Title: Ribosomal protein S6 kinase alpha-1 (RPS6KA1), Homo sapiens [Q15418] (entries 1 to 248 of 745)

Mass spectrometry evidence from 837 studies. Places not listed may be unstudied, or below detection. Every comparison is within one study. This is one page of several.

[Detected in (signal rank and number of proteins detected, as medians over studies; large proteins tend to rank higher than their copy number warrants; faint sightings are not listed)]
- rectal cancer: no. 180 of 4000 (1 study)
- monocyte-derived dendritic cells: no. 150 of 2100 (1 study)
- GP2d cells: no. 270 of 6200 (1 study)
- urothelial cells: no. 390 of 7500 (1 study)
- urothelial cells (Homo sapiens with BK polyomavirus): no. 390 of 7500 (1 study)
- LS180 cells: no. 520 of 11000 (1 study)
- K029A cells: no. 460 of 6600 (1 study)
- NCI-H660 cells: no. 550 of 9500 (1 study)
- THP-1 macrophages (Homo sapiens with Vaccinia virus): no. 510 of 7200 (1 study)
- NALM-6 cells: no. 600 of 8100 (1 study)
- SKM-1 cells: no. 520 of 6000 (1 study)
- OV81.2 cells: no. 620 of 7200 (1 study)
- SEM cells: no. 660 of 8100 (1 study)
- SKOV3-IP1 cells: no. 590 of 6300 (1 study)
- bronchial epithelial cells (Homo sapiens with Severe acute respiratory syndrome coronavirus 2): no. 550 of 5400 (1 study)
- renal proximal tubular epithelial cells (Homo sapiens with BK polyomavirus): no. 680 of 7500 (1 study)
- renal proximal tubular epithelial cells: no. 680 of 7500 (1 study)
- ovarian clear cell carcinoma cells: no. 620 of 6100 (1 study)
- cervical squamous cell carcinoma cells: no. 640 of 6300 (1 study)
- OCI-Ly1 cells: no. 720 of 7900 (1 study)
- bronchial epithelial cells (Homo sapiens with Severe acute respiratory syndrome-related coronavirus): no. 600 of 5400 (1 study)
- kidney tubular epithelial cells: no. 830 of 9200 (1 study)
- TEX cells: no. 720 of 6800 (1 study)
- Mono-Mac-6 cells: no. 680 of 6000 (1 study)
- PL-21 cells: no. 680 of 5700 (1 study)
- B cells: no. 630 of 4900 (2 studies, 620 to 640)
- UT-7 cells: no. 700 of 5900 (1 study)
- NB4 cells: no. 650 of 4900 (2 studies, 520 to 780)
- COR-L24 cells: no. 860 of 8500 (1 study)
- intestinal organoid monolayers (Homo sapiens with microbial community): no. 750 of 6300 (1 study)
- stool: no. 180 of 370 (1 study)
- enteroids: no. 770 of 6300 (1 study)
- MM6 cells: no. 740 of 5900 (1 study)
- KM12C cells: no. 800 of 6800 (1 study)
- HMy2.C1R cells: no. 850 of 7700 (1 study)
- SNU-C5 cells (Homo sapiens with Escherichia coli): no. 940 of 9100 (1 study)
- HBEC3-KT cells: no. 680 of 4600 (1 study)
- SiHa cells (Homo sapiens with Human papillomavirus type 16): no. 630 of 3900 (1 study)
- PLB-985 cells: no. 790 of 5900 (1 study)
- D283 Med cells: no. 1000 of 9600 (1 study)
- ileum: no. 630 of 3500 (1 study)
- U937 cells: no. 780 of 5400 (6 studies, 550 to 1500)
- KM12SM cells: no. 870 of 6700 (1 study)
- colon goblet cells: no. 900 of 6800 (1 study)
- monocyte-derived macrophages: no. 720 of 4300 (9 studies, middle half 650 to 1700)
- sputum: no. 560 of 2600 (1 study)
- SNU-C5 cells: no. 1000 of 8000 (1 study)
- SIG-M5 cells: no. 870 of 5800 (1 study)
- bronchial epithelial cells: no. 690 of 3600 (2 studies, 540 to 840)
- OCI-AML5 cells: no. 880 of 5900 (1 study)
- stem cell-derived cerebral organoids: no. 860 of 5600 (1 study)
- EOL-1 cells: no. 880 of 5900 (1 study)
- patient-derived tumoroids: no. 950 of 6600 (1 study)
- THP-1 macrophages: no. 800 of 4800 (9 studies, middle half 490 to 1200)
- SW1990 cells: no. 980 of 7000 (1 study)
- colorectal cancer organoids: no. 930 of 6200 (3 studies, 670 to 1700)
- OE19 cells: no. 680 of 3200 (1 study)
- intestinal epithelial cell monolayers: no. 880 of 5500 (1 study)
- T2 cells: no. 830 of 4700 (1 study)
- BxPC-3 cells: no. 710 of 3300 (3 studies, 700 to 740)
- HL-60 cells: no. 850 of 4800 (4 studies, 680 to 970)
- HEL92.1.7 cells: no. 950 of 5800 (1 study)
- SCC13 cells: no. 830 of 4400 (1 study)
- OCI-AML3 cells: no. 890 of 5100 (2 studies, 650 to 1100)
- U1 cells (Homo sapiens with Human immunodeficiency virus 1): no. 1000 of 6400 (1 study)
- HaCaT cells (Homo sapiens with Human alphaherpesvirus 1): no. 980 of 5800 (1 study)
- HUVEC-CS cells: no. 1000 of 5900 (1 study)
- THP-1 cells (Homo sapiens with Semliki Forest virus): no. 910 of 4900 (1 study)
- hESC-derived organoids: no. 1100 of 7200 (1 study)
- N/TERT keratinocytes: no. 900 of 4700 (1 study)
- A375R cells: no. 1000 of 5600 (1 study)
- mammary epithelial and breast cancer cell lines: no. 870 of 4300 (1 study)
- MDA-MB-468 cells: no. 1000 of 5600 (5 studies, 380 to 1100)
- blood neutrophils: no. 840 of 3900 (8 studies, middle half 740 to 1200)
- HaCaT cells: no. 950 of 4900 (6 studies, 590 to 2800)
- microglia: no. 1200 of 7200 (1 study)
- KG-1 cells: no. 1100 of 6000 (1 study)
- SW48 cells: no. 800 of 3400 (1 study)
- naive pluripotent stem cells: no. 910 of 4300 (1 study)
- RS4;11 cells: no. 1100 of 5800 (1 study)
- jejunal enterocytes: no. 1100 of 6200 (1 study)
- pleura: no. 1100 of 5500 (1 study)
- EBC-1 cells: no. 1200 of 7100 (1 study)
- KM12 cells: no. 1100 of 5500 (2 studies, 640 to 1500)
- transplanted colon organoids: no. 1000 of 4700 (1 study)
- colon organoids: no. 860 of 3300 (3 studies, 340 to 1200)
- BT-549 cells: no. 1200 of 7000 (3 studies, 800 to 3100)
- HT-29 cells: no. 1300 of 7500 (5 studies, 190 to 3300)
- cancer cell lines: no. 1200 of 6900 (2 studies, 1100 to 1400)
- cultured breast cell line: no. 1200 of 6900 (1 study)
- HPAC cells: no. 980 of 4300 (2 studies, 840 to 1100)
- OKF6/TERT1 cells: no. 970 of 4100 (1 study)
- Merkel cell carcinoma xenograft tumor (Homo sapiens with Mus musculus): no. 1600 of 11000 (1 study)
- KG-1a cells: no. 1200 of 6000 (1 study)
- PeTa cells: no. 920 of 3700 (1 study)
- H441 cells: no. 1300 of 7600 (3 studies, 900 to 2400)
- SET-2 cells: no. 1200 of 5900 (1 study)
- colon mucosa: no. 960 of 3700 (4 studies, 640 to 1200)
- 1321N1 cells: no. 1600 of 11000 (1 study)
- germinal vesicle oocytes: no. 1200 of 6000 (1 study)
- pancreatic β-like cell spheroids: no. 770 of 2400 (1 study)
- CD34+ hematopoietic stem/progenitor cells: no. 1300 of 7000 (1 study)
- ME-1 cells: no. 1200 of 5800 (1 study)
- HPDE cells: no. 800 of 2500 (1 study)
- luminal progenitor cells: no. 1200 of 5800 (1 study)
- MD55A3 cells: no. 1400 of 7700 (1 study)
- keratinocytes: no. 1000 of 4000 (5 studies, 560 to 1300)
- urothelial tumoroids: no. 990 of 3800 (1 study)
- ML-2 cells: no. 1200 of 5800 (1 study)
- jejunal mucosa: no. 1300 of 6400 (1 study)
- SW620 cells: no. 1300 of 6700 (4 studies, 1200 to 3000)
- JHOC-5 cells: no. 1300 of 6900 (2 studies, 1200 to 1400)
- TT cells: no. 1500 of 8100 (1 study)
- colon cancer cells: no. 1300 of 6100 (1 study)
- low-density neutrophils: no. 930 of 3200 (1 study)
- SCaBER cells: no. 1200 of 5400 (1 study)
- PC-3 cells: no. 1200 of 5800 (8 studies, middle half 1000 to 1300)
- LS1034 cells: no. 1500 of 7900 (1 study)
- esophagus: no. 1300 of 5800 (3 studies, 1100 to 2000)
- KM12L4a cells: no. 1300 of 5600 (1 study)
- iPSC-derived macrophages: no. 1100 of 4500 (4 studies, 740 to 2400)
- vertebra bone marrow: no. 1300 of 5400 (1 study)
- KYSE-270 cells: no. 1600 of 8300 (1 study)
- neutrophils: no. 950 of 3100 (4 studies, 610 to 1400)
- HCT-15 cells: no. 1300 of 5400 (1 study)
- OECM-1 cells: no. 1400 of 6700 (1 study)
- AsPC-1 cells: no. 1100 of 4000 (3 studies, 940 to 1700)
- EGI-1 cells: no. 1300 of 5800 (1 study)
- SD-1 cells: no. 1300 of 5700 (1 study)
- SQ20B cells: no. 1000 of 3200 (1 study)
- SW480 cells: no. 1600 of 7900 (5 studies, 780 to 3100)
- bronchoalveolar lavage fluid: no. 1200 of 4600 (1 study)
- THP-1 cells (Homo sapiens with Mycobacterium marinum): no. 990 of 3100 (1 study)
- colon: no. 1200 of 4400 (6 studies, 700 to 2700)
- WaGa cells (Homo sapiens with Merkel cell polyomavirus): no. 1200 of 4200 (1 study)
- HEL cells: no. 1300 of 5500 (1 study)
- MV4-11 cells: no. 1400 of 6300 (6 studies, 660 to 3100)
- AC16 cells (Homo sapiens with Severe acute respiratory syndrome coronavirus 2): no. 1200 of 4400 (1 study)
- NCI-H292 cells: no. 1400 of 6000 (1 study)
- occipital cortex: no. 1100 of 3800 (1 study)
- Panc 10.05 cells: no. 1400 of 5500 (1 study)
- iPSC-derived cardiac cells: no. 1500 of 6800 (1 study)
- prostate cancer cells: no. 1800 of 9600 (1 study)
- CD4+CCR6+ T cells: no. 1300 of 5000 (1 study)
- MKL-1 cells (Homo sapiens with Merkel cell polyomavirus): no. 1200 of 3900 (1 study)
- thrombus: no. 900 of 2300 (1 study)
- OCI-AML2 cells: no. 1200 of 4400 (2 studies, 790 to 1700)
- limbal epithelial stem cells: no. 1200 of 4100 (1 study)
- kidney tubulointerstitium: no. 1600 of 6800 (1 study)
- IGROV1 cells: no. 1400 of 5200 (1 study)
- monocyte-derived mature dendritic cells (Homo sapiens with Human alphaherpesvirus 1): no. 1200 of 3900 (1 study)
- tear fluid: no. 1100 of 3100 (3 studies, 1000 to 1800)
- MOLM-13 cells: no. 1400 of 4800 (4 studies, 610 to 3200)
- Hs 578T cells: no. 1400 of 5500 (1 study)
- LS174T cells: no. 1400 of 4700 (2 studies, 790 to 1900)
- LNCaP AI cells: no. 1600 of 6700 (1 study)
- MEL202 R625G-DEG cells: no. 1800 of 7900 (1 study)
- RC-K8 cells: no. 1800 of 7800 (1 study)
- kidney cortex: no. 1400 of 4600 (2 studies, 1000 to 1700)
- iPSC-derived microglia: no. 1400 of 4800 (4 studies, 700 to 1600)
- SW1463 cells: no. 1800 of 8600 (1 study)
- THP-1 cells: no. 1300 of 4400 (17 studies, middle half 860 to 2100)
- MCF7 and T47D cells: no. 1700 of 7400 (1 study)
- OVCAR-8 cells: no. 1600 of 6300 (2 studies, 920 to 2300)
- foreskin fibroblasts: no. 1900 of 9000 (1 study)
- Ramos cells: no. 1500 of 5500 (4 studies, 1000 to 2900)
- SCC61 cells: no. 1200 of 3300 (1 study)
- skin-derived mast cells: no. 1300 of 4100 (1 study)
- low-grade serous ovarian carcinoma cell lines: no. 1500 of 5500 (1 study)
- A431/CCKBR cells: no. 1200 of 3500 (1 study)
- mature monocyte-derived dendritic cells (Homo sapiens with human herpesvirus 1): no. 1300 of 3800 (1 study)
- jejunal enteroids: no. 1700 of 6700 (1 study)
- pelvis bone marrow: no. 1600 of 5500 (1 study)
- MEG-01 cells: no. 1800 of 7300 (2 studies, 1700 to 2000)
- PC-3 and PC-3M cells: no. 1100 of 2600 (1 study)
- PEO1 cells: no. 1700 of 6300 (1 study)
- nasal epithelium ALI culture: no. 1400 of 4300 (1 study)
- macrophages: no. 1300 of 3900 (1 study)
- NT2-D1 cells: no. 1500 of 4800 (1 study)
- pancreatic ductal adenocarcinoma xenograft (Homo sapiens with Mus musculus): no. 1200 of 2800 (1 study)
- LN-229 cells: no. 1200 of 2900 (1 study)
- Ishikawa cells: no. 1600 of 5400 (2 studies, 1400 to 1800)
- monocyte-derived mature dendritic cells: no. 1400 of 3900 (1 study)
- parietal cortex: no. 1300 of 3700 (1 study)
- nasal epithelium ALI culture (Homo sapiens with Severe acute respiratory syndrome coronavirus 2): no. 1500 of 4300 (1 study)
- HFFF2 cells (Homo sapiens with Human betaherpesvirus 5): no. 1800 of 6800 (1 study)
- giant cell tumor of bone cells: no. 1900 of 7000 (1 study)
- KURAMOCHI cells: no. 1600 of 5100 (1 study)
- air-liquid interface bronchial epithelial cultures (Homo sapiens with Rhinovirus C): no. 980 of 1900 (1 study)
- cultured cancer cells: no. 2100 of 8300 (1 study)
- DLD-1 cells: no. 1500 of 4600 (7 studies, 590 to 2700)
- KBM-7 cells: no. 2000 of 7500 (1 study)
- Kasumi-1 cells: no. 1700 of 5900 (1 study)
- SK-OV-3 cells: no. 1500 of 4400 (4 studies, 990 to 2100)
- temporal lobe: no. 1400 of 3800 (1 study)
- MKN cells: no. 1100 of 2200 (1 study)
- MUTZ-3 cells: no. 1500 of 4200 (1 study)
- RPMI-8226 cells: no. 1800 of 6200 (2 studies, 940 to 2600)
- JSQ-3 cells: no. 1300 of 3300 (1 study)
- mature monocyte-derived dendritic cells (Homo sapiens with human herpesvirus 2): no. 1400 of 3800 (1 study)
- Expi293F cells: no. 1300 of 3400 (1 study)
- MO3.13 cells: no. 950 of 1700 (1 study)
- LM3 cells: no. 1700 of 5300 (1 study)
- epidermis: no. 1200 of 2600 (1 study)
- OV231 cells: no. 2000 of 7200 (1 study)
- SUM159PT cells: no. 1800 of 5600 (5 studies, 730 to 2300)
- GAMG cells: no. 2000 of 7000 (2 studies, 1800 to 2100)
- monocytes: no. 1400 of 3400 (2 studies, 1300 to 1400)
- pancreatic duct-like organoids: no. 1700 of 5200 (2 studies, 1400 to 1900)
- peripheral blood mononuclear cells: no. 1800 of 6100 (4 studies, 960 to 2900)
- K562 cells: no. 1800 of 6200 (20 studies, middle half 1200 to 2800)
- AML cells: no. 1800 of 5800 (4 studies, 440 to 2600)
- mature monocyte-derived dendritic cells: no. 1500 of 3800 (1 study)
- QH cells: no. 1400 of 3500 (1 study)
- osteosarcoma cells: no. 2000 of 7100 (1 study)
- NCI-H1568 cells: no. 2000 of 7200 (1 study)
- 22Rv1 cells: no. 1700 of 5100 (6 studies, 900 to 2500)
- 2-cell embryo: no. 1900 of 6100 (1 study)
- BT-20 cells: no. 1900 of 6000 (2 studies, 1400 to 2400)
- CD4+ T cells: no. 1700 of 4900 (2 studies, 1100 to 2300)
- SK-MEL-28 cells: no. 2500 of 11000 (1 study)
- T24 cells: no. 1800 of 5700 (3 studies, 1200 to 3800)
- SU.86.86 cells: no. 2200 of 7900 (1 study)
- SK-MEL-239 cells: no. 1700 of 4700 (1 study)
- SW480 and SW620 cells: no. 1500 of 3700 (1 study)
- C3A cells: no. 1400 of 3400 (1 study)
- A431 cells: no. 1900 of 6200 (4 studies, 970 to 3900)
- A-498 cells: no. 2100 of 7400 (1 study)
- trophoblast stem cells: no. 1800 of 5200 (2 studies, 830 to 2700)
- JJN-3 cells: no. 2300 of 8400 (1 study)
- LNCaP cells: no. 2000 of 6300 (5 studies, 1200 to 3300)
- alveolar type 2 epithelial cells: no. 1300 of 2600 (1 study)
- MCF10A cells: no. 2000 of 6300 (7 studies, 910 to 3700)
- Calu-3 cells (Homo sapiens with Severe acute respiratory syndrome coronavirus 2): no. 2100 of 7400 (4 studies, 1100 to 5200)
- peripheral blood leukemia cells: no. 1900 of 5600 (3 studies, 1100 to 2400)
- Capan-2 cells: no. 1500 of 3700 (2 studies, 990 to 2000)
- RKO cells: no. 1900 of 5600 (8 studies, middle half 1700 to 2000)
- SK-MEL-147 cells: no. 2200 of 8000 (1 study)
- proximal tubular epithelial cells: no. 2000 of 6400 (1 study)
- Caco-2 cells: no. 1800 of 4900 (6 studies, 1200 to 2800)
- blastocyst: no. 1900 of 5800 (1 study)
- LP-1 cells: no. 2300 of 8100 (1 study)
- SaOS-2 cells: no. 1900 of 5400 (2 studies, 1300 to 2400)
- urothelial tumor cells: no. 1600 of 3700 (1 study)
- monocyte-derived mature dendritic cells (Homo sapiens with Human alphaherpesvirus 2): no. 1600 of 3900 (1 study)
- Jurkat cells: no. 2100 of 6700 (12 studies, middle half 1700 to 2800)
- monocytes (Homo sapiens with Zika virus): no. 1400 of 2800 (1 study)
- exocrine pancreas parenchyma: no. 2000 of 5900 (1 study)